Title: Amino acids and tyrosine-derived amines in whole adult female Drosophila melanogaster on a defined diet with 40% amino acids

Adult female Canton-S fruit flies were kept for a week on a chemically defined (holidic) diet whose total amino acid content was reduced to 40% of the standard recipe, with all amino acids present. Whole bodies were then extracted and free amino acids, together with the tyrosine-derived compounds L-DOPA, dopamine and octopamine, were measured by targeted LC-MS/MS.

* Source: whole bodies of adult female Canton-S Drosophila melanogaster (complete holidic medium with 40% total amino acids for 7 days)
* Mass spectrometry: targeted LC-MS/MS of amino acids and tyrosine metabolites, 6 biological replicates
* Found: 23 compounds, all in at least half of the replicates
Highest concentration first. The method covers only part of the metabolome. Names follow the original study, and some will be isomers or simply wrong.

1. Glutamine
2. Histidine
3. Proline
4. Alanine
5. Threonine
6. Arginine
7. Serine
8. Glutamic acid
9. Aspartic acid
10. Leucine
11. Tyrosine
12. Asparagine
13. Glycine
14. Valine
15. Isoleucine
16. Methionine
17. Lysine
18. Tryptophan
19. Phenylalanine
20. Levodopa
21. Cysteine
22. Dopamine
23. Octopamine

Glutamine is by far the most abundant of the measured free amino acids, followed by histidine and proline, as expected for insect tissues and haemolymph, where glutamine and proline serve as major nitrogen and energy stores. The catecholamine pathway products L-DOPA, dopamine and octopamine sit far below their precursor tyrosine.